# DPH2 (2-(3-amino-3-carboxypropyl)histidine synthase subunit 2), Chlorocebus sabaeus

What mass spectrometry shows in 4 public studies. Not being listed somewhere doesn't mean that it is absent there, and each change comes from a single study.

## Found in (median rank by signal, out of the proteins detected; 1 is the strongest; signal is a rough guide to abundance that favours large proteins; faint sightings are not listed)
• COS-7 cells | no. 3400 of 7900 (1 study)
• Vero E6 cells | no. 3300 of 5100 (2 studies, 2700 to 3900)
• Vero E6 cells (Chlorocebus sabaeus with Severe acute respiratory syndrome coronavirus 2) | no. 3500 of 5300 (2 studies, 3100 to 3900)